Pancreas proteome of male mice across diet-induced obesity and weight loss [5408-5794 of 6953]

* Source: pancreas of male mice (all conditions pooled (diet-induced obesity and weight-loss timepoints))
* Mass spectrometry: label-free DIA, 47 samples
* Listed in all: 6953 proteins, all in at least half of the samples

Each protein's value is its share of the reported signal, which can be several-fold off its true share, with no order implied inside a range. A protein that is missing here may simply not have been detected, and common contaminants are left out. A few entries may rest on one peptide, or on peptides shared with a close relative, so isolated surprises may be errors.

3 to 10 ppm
gene_name	protein_id	protein_name
Aars2	Q14CH7	Alanine--tRNA ligase, mitochondrial
Abcg2	Q7TMS5	Broad substrate specificity ATP-binding cassette transporter ABCG2
Abhd2	Q9QXM0	Monoacylglycerol lipase ABHD2
Abitram	Q80ZQ9	Protein Abitram
Abl1	P00520	Tyrosine-protein kinase ABL1
Acad11	Q80XL6	Acyl-CoA dehydrogenase family member 11
Acox3	Q9EPL9	Peroxisomal acyl-coenzyme A oxidase 3
Adap2	Q8R2V5	Arf-GAP with dual PH domain-containing protein 2
Adat1	Q9JHI2	tRNA-specific adenosine deaminase 1
Adgrg6	Q6F3F9	Adhesion G-protein coupled receptor G6
Aida	Q8C4Q6	Axin interactor, dorsalization-associated protein
Akr1b8	P45377	Aldose reductase-related protein 2
Aldh8a1	Q8BH00	2-aminomuconic semialdehyde dehydrogenase
Als2	Q920R0	Alsin
Anapc1	P53995	Anaphase-promoting complex subunit 1
Ank2	Q8C8R3	Ankyrin-2
Ankh	Q9JHZ2	Mineralization regulator ANKH
Ankrd11	E9Q4F7	Ankyrin repeat domain-containing protein 11
Ano1	Q8BHY3	Anoctamin-1
Ap4m1	Q9JKC7	AP-4 complex subunit mu-1
Apcs	P12246	Serum amyloid P-component
Apoa2	P09813	Apolipoprotein A-II
Arhgap5	P97393	Rho GTPase-activating protein 5
Arl15	Q8BGR6	ADP-ribosylation factor-like protein 15
Arl6	O88848	ADP-ribosylation factor-like protein 6
Ash2l	Q91X20	Set1/Ash2 histone methyltransferase complex subunit ASH2
Atp12a	Q9Z1W8	Potassium-transporting ATPase alpha chain 2
Atp4a	Q64436	Potassium-transporting ATPase alpha chain 1
Atp5mc2/Atp5mc3/Atp5mc1	P56383	ATP synthase F(0) complex subunit C2, mitochondrial
Bad	Q61337	Bcl2-associated agonist of cell death
Bche	Q03311	Cholinesterase
Bfar	Q8R079	Bifunctional apoptosis regulator
Brap	Q99MP8	BRCA1-associated protein
Brd2	Q7JJ13	Bromodomain-containing protein 2
Brd4	Q9ESU6	Bromodomain-containing protein 4
C1qb	P14106	Complement C1q subcomponent subunit B
Cadm4	Q8R464	Cell adhesion molecule 4
Ccdc137	Q8R0K4	Coiled-coil domain-containing protein 137
Ccdc51	Q3URS9	Mitochondrial potassium channel
Ccnl1	Q52KE7	Cyclin-L1
Ccnt2	Q7TQK0	Cyclin-T2
Cda	P56389	Cytidine deaminase
Cdkn2aipnl	Q9D211	CDKN2AIP N-terminal-like protein
Cep170b	Q80U49	Centrosomal protein of 170 kDa protein B
Cfap36	Q8C6E0	Cilia- and flagella-associated protein 36
Chd1l	Q9CXF7	Chromodomain-helicase-DNA-binding protein 1-like
Chia	Q91XA9	Acidic mammalian chitinase
Chrnb1	P09690	Acetylcholine receptor subunit beta
Clec2d	Q91V08	C-type lectin domain family 2 member D
Cmc1	Q9CPZ8	COX assembly mitochondrial protein homolog
Cnpy4	Q8BQ47	Protein canopy homolog 4
Coq10b	Q3THF9	Coenzyme Q-binding protein COQ10 homolog B, mitochondrial
Coro2a	Q8C0P5	Coronin-2A
Cpb2	Q9JHH6	Carboxypeptidase B2
Crb3	Q8QZT4	Protein crumbs homolog 3
Crot	Q9DC50	Peroxisomal carnitine O-octanoyltransferase
Cspg4	Q8VHY0	Chondroitin sulfate proteoglycan 4
Ctdp1	Q7TSG2	RNA polymerase II subunit A C-terminal domain phosphatase
Ctif	Q6PEE2	CBP80/20-dependent translation initiation factor
Cwc27	Q3TKY6	Spliceosome-associated protein CWC27 homolog
Cyp2d10	P24456	Cytochrome P450 2D10
Cyp2d26	Q8CIM7	Cytochrome P450 2D26
Cyp4v2	Q9DBW0	Cytochrome P450 4V2
Dcaf13	Q6PAC3	DDB1- and CUL4-associated factor 13
Ddx24	Q9ESV0	ATP-dependent RNA helicase DDX24
Dennd3	A2RT67	DENN domain-containing protein 3
Dhrs13	Q5SS80	Dehydrogenase/reductase SDR family member 13
Dhrsx	Q8VBZ0	Polyprenol dehydrogenase
Dhx57	Q6P5D3	Putative ATP-dependent RNA helicase DHX57
Dicer1	Q8R418	Endoribonuclease Dicer
Dipk1a	Q9D6I7	Divergent protein kinase domain 1A
Dipk2a	Q3USZ8	Divergent protein kinase domain 2A
Dixdc1	Q80Y83	Dixin
Dmgdh	Q9DBT9	Dimethylglycine dehydrogenase, mitochondrial
Dpyd	Q8CHR6	Dihydropyrimidine dehydrogenase [NADP(+)]
Dusp12	Q9D0T2	Dual specificity protein phosphatase 12
Ece1	Q4PZA2	Endothelin-converting enzyme 1
Ecscr	Q3TZW0	Endothelial cell-specific chemotaxis regulator
Eif1ad	Q3THJ3	Probable RNA-binding protein EIF1AD
Eif2ak4	Q9QZ05	eIF-2-alpha kinase GCN2
Eif4ebp2	P70445	Eukaryotic translation initiation factor 4E-binding protein 2
Enpep	P16406	Glutamyl aminopeptidase
Epb41l3	Q9WV92	Band 4.1-like protein 3
Epb41l4b	Q9JMC8	Band 4.1-like protein 4B
Epdr1	Q99M71	Mammalian ependymin-related protein 1
Etv6	P97360	Transcription factor ETV6
F12	Q80YC5	Coagulation factor XII
F8a1	Q00558	40-kDa huntingtin-associated protein
Fads3	Q9JJE7	Fatty acid desaturase 3
Fam151a	Q8QZW3	Protein FAM151A
Fam177a1	Q8BR63	Protein FAM177A1
Fam221a	Q8C790	Protein FAM221A
Fbxo4	Q8CHQ0	F-box only protein 4
Fbxo9	Q8BK06	F-box only protein 9
Fer	P70451	Tyrosine-protein kinase Fer
Fgfr1op2	Q9CRA9	FGFR1 oncogene partner 2 homolog
Fhod1	Q6P9Q4	FH1/FH2 domain-containing protein 1
Foxk1	P42128	Forkhead box protein K1
Fundc1	Q9DB70	FUN14 domain-containing protein 1
Gabarap	Q9DCD6	Gamma-aminobutyric acid receptor-associated protein
Galns	Q571E4	N-acetylgalactosamine-6-sulfatase
Gigyf1	Q99MR1	GRB10-interacting GYF protein 1
Gmpr	Q9DCZ1	GMP reductase 1
Gpalpp1	Q69ZC8	GPALPP motifs-containing protein 1
Gpat4	Q8K2C8	Glycerol-3-phosphate acyltransferase 4
Gpatch11	Q3UFS4	G patch domain-containing protein 11
Gprasp2	Q8BUY8	G-protein coupled receptor-associated sorting protein 2
Grb7	Q03160	Growth factor receptor-bound protein 7
Grtp1	Q9D3N8	Growth hormone-regulated TBC protein 1
Gtf2e2	Q9D902	General transcription factor IIE subunit 2
Hdac5	Q9Z2V6	Histone deacetylase 5
Helz2	E9QAM5	3'-5' exoribonuclease HELZ2
Hook3	Q8BUK6	Protein Hook homolog 3
Hpf1	Q8CFE2	Histone PARylation factor 1
Icmt	Q9EQK7	Protein-S-isoprenylcysteine O-methyltransferase
Idnk	Q8R0J8	Probable gluconokinase
Ighmbp2	P40694	DNA-binding protein SMUBP-2
Igkv9-120	P01639	Immunoglobulin kappa chain variable 9-120
Iigp1	Q9QZ85	Interferon-inducible GTPase 1
Ikbkg	O88522	NF-kappa-B essential modulator
Inpp5f	Q8CDA1	Phosphatidylinositide phosphatase SAC2
Ints10	Q8K2A7	Integrator complex subunit 10
Ints5	Q8CHT3	Integrator complex subunit 5
Irak1	Q62406	Interleukin-1 receptor-associated kinase 1
Irf2bp1	Q8R3Y8	Interferon regulatory factor 2-binding protein 1
Isca1	Q9D924	Iron-sulfur cluster assembly 1 homolog, mitochondrial
Itgav	P43406	Integrin alpha-V
Itpr1	P11881	Inositol 1,4,5-trisphosphate-gated calcium channel ITPR1
Itsn1	Q9Z0R4	Intersectin-1
Jtb	O88824	Protein JTB
Kank3	Q9Z1P7	KN motif and ankyrin repeat domain-containing protein 3
Kdm1b	Q8CIG3	Lysine-specific histone demethylase 1B
Kdm3b	Q6ZPY7	Lysine-specific demethylase 3B
Kdm5a	Q3UXZ9	Lysine-specific demethylase 5A
Keg1	Q9DCY0	Glycine N-acyltransferase-like protein Keg1
Kif21b	Q9QXL1	Kinesin-like protein KIF21B
Klkb1	P26262	Plasma kallikrein
Large2	Q5XPT3	Xylosyl- and glucuronyltransferase LARGE2
Lats1	Q8BYR2	Serine/threonine-protein kinase LATS1
Ldlrap1	Q8C142	Low density lipoprotein receptor adapter protein 1
Lipt2	Q9D009	Octanoyl-[acyl-carrier-protein]:protein N-octanoyltransferase LIPT2, mitochondrial
Lpin3	Q99PI4	Phosphatidate phosphatase LPIN3
Magi3	Q9EQJ9	Membrane-associated guanylate kinase, WW and PDZ domain-containing protein 3
Man1a2	P39098	Mannosyl-oligosaccharide 1,2-alpha-mannosidase IB
Mansc1	Q9CR33	MANSC domain-containing protein 1
Map3k3	Q61084	Mitogen-activated protein kinase kinase kinase 3
Map3k5	O35099	Mitogen-activated protein kinase kinase kinase 5
Map4k3	Q99JP0	Mitogen-activated protein kinase kinase kinase kinase 3
Map4k4	P97820	Mitogen-activated protein kinase kinase kinase kinase 4
Mapk13	Q9Z1B7	Mitogen-activated protein kinase 13
Marcksl1	P28667	MARCKS-related protein
Mbd3	Q9Z2D8	Methyl-CpG-binding domain protein 3
Mbl2	P41317	Mannose-binding protein C
Mcl1	P97287	Induced myeloid leukemia cell differentiation protein Mcl-1 homolog
Mef2d	Q63943	Myocyte-specific enhancer factor 2D
Micu2	Q8CD10	Calcium uptake protein 2, mitochondrial
Mid1	O70583	E3 ubiquitin-protein ligase Midline-1
Mmachc	Q9CZD0	Cyanocobalamin reductase / alkylcobalamin dealkylase
Mmrn2	A6H6E2	Multimerin-2
Mpp2	Q9WV34	MAGUK p55 subfamily member 2
Mppe1	Q80XL7	Metallophosphoesterase 1
Mrps6	P58064	Small ribosomal subunit protein bS6m
Mrs2	Q5NCE8	Magnesium transporter MRS2 homolog, mitochondrial
Mrtfb	P59759	Myocardin-related transcription factor B
Msh2	P43247	DNA mismatch repair protein Msh2
Mta1	Q8K4B0	Metastasis-associated protein MTA1
Mto1	Q923Z3	5-taurinomethyluridine-[tRNA] synthase subunit MTO1, mitochondrial
Mup2	P11589	Major urinary protein 2
Mybpc2	Q5XKE0	Myosin-binding protein C, fast-type
Myh7b	A2AQP0	Myosin-7B
Myo7b	Q99MZ6	Unconventional myosin-VIIb
Myom1	Q62234	Myomesin-1
Natd1	Q9DBW3	Protein NATD1
Nckap1l	Q8K1X4	Nck-associated protein 1-like
Ncoa1	P70365	Nuclear receptor coactivator 1
Ncor1	Q60974	Nuclear receptor corepressor 1
Ndc1	Q8VCB1	Nucleoporin NDC1
Ndufaf5	A2APY7	Arginine-hydroxylase NDUFAF5, mitochondrial
Nf1	Q04690	Neurofibromin
Nfkb2	Q9WTK5	Nuclear factor NF-kappa-B p100 subunit
Nfkbia	Q9Z1E3	NF-kappa-B inhibitor alpha
Nol10	Q5RJG1	Nucleolar protein 10
Nol12	Q8BG17	Nucleolar protein 12
Nol8	Q3UHX0	Nucleolar protein 8
Nr2f2/Nr2f1	P43135	COUP transcription factor 2
Nsa2	Q9CR47	Ribosome biogenesis protein NSA2 homolog
Nubpl	Q9CWD8	Iron-sulfur cluster transfer protein NUBPL
Ocrl	Q6NVF0	Inositol polyphosphate 5-phosphatase OCRL
Ogfr	Q99PG2	Opioid growth factor receptor
Otud3	B1AZ99	OTU domain-containing protein 3
Pag1	Q3U1F9	Phosphoprotein associated with glycosphingolipid-enriched microdomains 1
Palmd	Q9JHU2	Palmdelphin
Patj	Q63ZW7	InaD-like protein
Pbrm1	Q8BSQ9	Protein polybromo-1
Pbx1	P41778	Pre-B-cell leukemia transcription factor 1
Pbxip1	Q3TVI8	Pre-B-cell leukemia transcription factor-interacting protein 1
Pcif1	P59114	mRNA (2'-O-methyladenosine-N(6)-)-methyltransferase
Pex7	P97865	Peroxisomal targeting signal 2 receptor
Pgm2l1	Q8CAA7	Glucose 1,6-bisphosphate synthase
Phc3	Q8CHP6	Polyhomeotic-like protein 3
Phkb	Q7TSH2	Phosphorylase b kinase regulatory subunit beta
Pi4kb	Q8BKC8	Phosphatidylinositol 4-kinase beta
Pigq	Q9QYT7	Phosphatidylinositol N-acetylglucosaminyltransferase subunit Q
Pitpnc1	Q8K4R4	Cytoplasmic phosphatidylinositol transfer protein 1
Pld1	Q9Z280	Phospholipase D1
Plek	Q9JHK5	Pleckstrin
Plekhh1	Q80TI1	Pleckstrin homology domain-containing family H member 1
Plscr3	Q9JIZ9	Phospholipid scramblase 3
Plxdc2	Q9DC11	Plexin domain-containing protein 2
Pold2	O35654	DNA polymerase delta subunit 2
Pou2f1	P25425	POU domain, class 2, transcription factor 1
Ppfia3	P60469	Liprin-alpha-3
Ppp2r1b	Q7TNP2	Serine/threonine-protein phosphatase 2A 65 kDa regulatory subunit A beta isoform
Prmt3	Q922H1	Protein arginine N-methyltransferase 3
Pten	O08586	Phosphatidylinositol 3,4,5-trisphosphate 3-phosphatase and dual-specificity protein phosphatase PTEN
Ptk7	Q8BKG3	Inactive tyrosine-protein kinase 7
Ptprk	P35822	Receptor-type tyrosine-protein phosphatase kappa
Pxylp1	Q8BHA9	2-phosphoxylose phosphatase 1
Q8C4P0	Q8C4P0	Uncharacterized protein KIAA1958 homolog
Q9CWU4	Q9CWU4	UPF0690 protein C1orf52 homolog
Rab3b	Q9CZT8	Ras-related protein Rab-3B
Rab3il1	Q8VDV3	Guanine nucleotide exchange factor for Rab-3A
Rabgap1l	A6H6A9	Rab GTPase-activating protein 1-like
Rad50	P70388	DNA repair protein RAD50
Ranbp17	Q99NF8	Ran-binding protein 17
Rasip1	Q3U0S6	Ras-interacting protein 1
Rbbp6	P97868	E3 ubiquitin-protein ligase RBBP6
Rbm27	Q5SFM8	RNA-binding protein 27
Rfc2	Q9WUK4	Replication factor C subunit 2
Rfc4	Q99J62	Replication factor C subunit 4
Rfesd	Q8K2P6	Rieske domain-containing protein
Rftn2	Q8CHX7	Raftlin-2
Rgma	Q6PCX7	Repulsive guidance molecule A
Riok1	Q922Q2	Serine/threonine-protein kinase RIO1
Rmnd5a	Q80YQ8	E3 ubiquitin-protein ligase RMND5A
Rnaseh2b	Q80ZV0	Ribonuclease H2 subunit B
Rnf126	Q91YL2	E3 ubiquitin-protein ligase RNF126
Rnf2	Q9CQJ4	E3 ubiquitin-protein ligase RING2
Rngtt	O55236	mRNA-capping enzyme
Rrp8	Q9DB85	Ribosomal RNA-processing protein 8
Rtf1	A2AQ19	RNA polymerase-associated protein RTF1 homolog
Rufy3	Q9D394	Protein RUFY3
Samd7	Q8C8Y5	Sterile alpha motif domain-containing protein 7
Sap130	Q8BIH0	Histone deacetylase complex subunit SAP130
Sdf4	Q61112	45 kDa calcium-binding protein
Selenop	P70274	Selenoprotein P
Senp7	Q8BUH8	Sentrin-specific protease 7
Serinc1	Q9QZI8	Serine incorporator 1
Serpini1	O35684	Neuroserpin
Sgcd	P82347	Delta-sarcoglycan
Sh2b1	Q91ZM2	SH2B adapter protein 1
Sike1	Q9CPR7	Suppressor of IKBKE 1
Slc10a7	Q5PT53	Sodium/bile acid cotransporter 7
Slc25a46	Q9CQS4	Mitochondrial outer membrane protein SLC25A46
Slc36a1	Q8K4D3	Proton-coupled amino acid transporter 1
Slc36a2	Q8BHK3	Proton-coupled amino acid transporter 2
Slc46a1	Q6PEM8	Proton-coupled folate transporter
Slc6a4	Q60857	Sodium-dependent serotonin transporter
Slc7a11	Q9WTR6	Cystine/glutamate transporter
Smad1/Smad5	P70340	Mothers against decapentaplegic homolog 1
Smcr8	Q3UMB5	Guanine nucleotide exchange protein SMCR8
Smg6	P61406	Telomerase-binding protein EST1A
Smg8	Q8VE18	Nonsense-mediated mRNA decay factor SMG8
Smpd3	Q9JJY3	Sphingomyelin phosphodiesterase 3
Smtn	Q921U8	Smoothelin
Snrk	Q8VDU5	SNF-related serine/threonine-protein kinase
Snrnp27	Q8K194	U4/U6.U5 small nuclear ribonucleoprotein 27 kDa protein
Snx30	Q8CE50	Sorting nexin-30
Sos1	Q62245	Son of sevenless homolog 1
Sp1	O89090	Transcription factor Sp1
Srr	Q9QZX7	Serine racemase
Stard3nl	Q9DCI3	STARD3 N-terminal-like protein
Stx19	Q8R1Q0	Syntaxin-19
Sult1d1	Q3UZZ6	Sulfotransferase 1 family member D1
Synm	Q70IV5	Synemin
Taf9b	Q6NZA9	Transcription initiation factor TFIID subunit 9B
Tap2	P36371	Antigen peptide transporter 2
Tbc1d1	Q60949	TBC1 domain family member 1
Tbc1d22a	Q8R5A6	TBC1 domain family member 22A
Tbc1d5	Q80XQ2	TBC1 domain family member 5
Tcaf2	Q921K8	TRPM8 channel-associated factor 2
Terf2	O35144	Telomeric repeat-binding factor 2
Tex10	Q3URQ0	Testis-expressed protein 10
Timm10b	Q9WV96	Mitochondrial import inner membrane translocase subunit Tim10 B
Tmem104	Q3TB48	Transmembrane protein 104
Tmem131l	Q3U3D7	Transmembrane protein 131-like
Tmem260	Q8BMD6	Protein O-mannosyl-transferase TMEM260
Trim21	Q62191	E3 ubiquitin-protein ligase TRIM21
Trim32	Q8CH72	E3 ubiquitin-protein ligase TRIM32
Trio	Q0KL02	Triple functional domain protein
Trit1	Q80UN9	tRNA dimethylallyltransferase
Tsc22d4	Q9EQN3	TSC22 domain family protein 4
Ubl7	Q91W67	Ubiquitin-like protein 7
Ubr1	O70481	E3 ubiquitin-protein ligase UBR1
Unc13b	Q9Z1N9	Protein unc-13 homolog B
Upp1	P52624	Uridine phosphorylase 1
Urgcp	Q5NCI0	Up-regulator of cell proliferation
Usp38	Q8BW70	Ubiquitin carboxyl-terminal hydrolase 38
Uxs1	Q91XL3	UDP-glucuronic acid decarboxylase 1
Wars2	Q9CYK1	Tryptophan--tRNA ligase, mitochondrial
Wdr20	Q9D5R2	WD repeat-containing protein 20
Wdr45b	Q9CR39	WD repeat domain phosphoinositide-interacting protein 3
Wdtc1	Q80ZK9	WD and tetratricopeptide repeats protein 1
Wrnip1	Q91XU0	ATPase WRNIP1
Yeats2	Q3TUF7	YEATS domain-containing protein 2
Ylpm1	Q9R0I7	YLP motif-containing protein 1
Ythdc1	E9Q5K9	YTH domain-containing protein 1
Zer1	Q80ZJ6	Protein zer-1 homolog
Zfyve27	Q3TXX3	Protrudin
Zhx3	Q8C0Q2	Zinc fingers and homeoboxes protein 3
Znf280c	Q6P3Y5	Zinc finger protein 280C
Znf326	O88291	DBIRD complex subunit ZNF326
Znf672	Q99LH4	Zinc finger protein 672

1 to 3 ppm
gene	protein_id	protein
Abcd1	P48410	ATP-binding cassette sub-family D member 1
Abhd3	Q91ZH7	Phospholipase ABHD3
Abraxas1	Q8BPZ8	BRCA1-A complex subunit Abraxas 1
Apobec2	Q9WV35	C->U-editing enzyme APOBEC-2
Arhgap24	Q8C4V1	Rho GTPase-activating protein 24
Arhgef17	Q80U35	Rho guanine nucleotide exchange factor 17
Asb6	Q91ZU1	Ankyrin repeat and SOCS box protein 6
Ccser1	Q8C0C4	Serine-rich coiled-coil domain-containing protein 1
Crebbp	P45481	Histone lysine acetyltransferase CREBBP
Creld1	Q91XD7	Protein disulfide isomerase Creld1
Custos	Q3UY34	Protein CUSTOS
Cyp27a1	Q9DBG1	Sterol 26-hydroxylase, mitochondrial
Cyp2s1	Q9DBX6	Cytochrome P450 2S1
Dnajc24	Q91ZF0	DnaJ homolog subfamily C member 24
Dyrk1a	Q61214	Dual specificity tyrosine-phosphorylation-regulated kinase 1A
Eed	Q921E6	Polycomb protein EED
Elac1	Q8VEB6	Zinc phosphodiesterase ELAC protein 1
Erc1	Q99MI1	ELKS/Rab6-interacting/CAST family member 1
Exoc6	Q8R313	Exocyst complex component 6
Eya3	P97480	Protein phosphatase EYA3
Fam120b	Q6RI63	Constitutive coactivator of peroxisome proliferator-activated receptor gamma
Fmnl1	Q9JL26	Formin-like protein 1
Foxo3	Q9WVH4	Forkhead box protein O3
Foxp1	P58462	Forkhead box protein P1
Garnl3	Q3V0G7	GTPase-activating Rap/Ran-GAP domain-like protein 3
Gle1	Q8R322	mRNA export factor GLE1
Gpihbp1	Q9D1N2	Glycosylphosphatidylinositol-anchored high density lipoprotein-binding protein 1
Gpr119	Q7TQP3	Glucose-dependent insulinotropic receptor
Grm1	P97772	Metabotropic glutamate receptor 1
Igkv5-48	P01642	Immunoglobulin kappa variable 5-48
Ikbip	Q9DBZ1	Inhibitor of nuclear factor kappa-B kinase-interacting protein
Ints12	Q9D168	Integrator complex subunit 12
Ints2	Q80UK8	Integrator complex subunit 2
Ints9	Q8K114	Integrator complex subunit 9
Irak4	Q8R4K2	Interleukin-1 receptor-associated kinase 4
Loxl1	P97873	Lysyl oxidase homolog 1
Mapk12	O08911	Mitogen-activated protein kinase 12
Mcm7	Q61881	DNA replication licensing factor MCM7
Mid2	Q9QUS6	Probable E3 ubiquitin-protein ligase MID2
Mkln1	O89050	Muskelin
Mrps12	O35680	Small ribosomal subunit protein uS12m
Myl3	P09542	Myosin light chain 3
Nudt9	Q8BVU5	ADP-ribose pyrophosphatase, mitochondrial
P01660	P01660	Ig kappa chain V-III region PC 3741/TEPC 111
P01723	P01723	Ig lambda-1 chain V region
Pabir1	Q9DB52	P2R1A-PPP2R2A-interacting phosphatase regulator 1
Papln	Q9EPX2	Papilin
Pigp	Q9JHG1	Phosphatidylinositol N-acetylglucosaminyltransferase subunit P
Pigr	O70570	Polymeric immunoglobulin receptor
Plcl1	Q3USB7	Inactive phospholipase C-like protein 1
Plekho2	Q8K124	Pleckstrin homology domain-containing family O member 2
Pomgnt1	Q91X88	Protein O-linked-mannose beta-1,2-N-acetylglucosaminyltransferase 1
Ppp1r12b	Q8BG95	Protein phosphatase 1 regulatory subunit 12B
Rab11fip5	Q8R361	Rab11 family-interacting protein 5
Rcsd1	Q3UZA1	CapZ-interacting protein
Renbp	P82343	N-acylglucosamine 2-epimerase
Rgp1	Q8BHT7	RAB6A-GEF complex partner protein 2
Rnf5	O35445	E3 ubiquitin-protein ligase RNF5
Rpf1	Q7TND5	Ribosome production factor 1
Sgf29	Q9DA08	SAGA-associated factor 29
Slc27a2	O35488	Long-chain fatty acid transport protein 2
Slc31a2	Q9CPU9	Protein SLC31A2
Stbd1	Q8C7E7	Starch-binding domain-containing protein 1
Sun2	Q8BJS4	SUN domain-containing protein 2
Tax1bp1	Q3UKC1	Tax1-binding protein 1 homolog
Tff2	Q03404	Trefoil factor 2
Tgfb1i1	Q62219	Transforming growth factor beta-1-induced transcript 1 protein
Tle5	P63002	TLE family member 5
Tmem35a	Q9D328	Novel acetylcholine receptor chaperone
Tmx4	Q8C0L0	Thioredoxin-related transmembrane protein 4
Tp53bp1	P70399	TP53-binding protein 1
Trip6	Q9Z1Y4	Thyroid receptor-interacting protein 6
Wdr89	Q9D0R9	WD repeat-containing protein 89
Znrf2	Q71FD5	E3 ubiquitin-protein ligase ZNRF2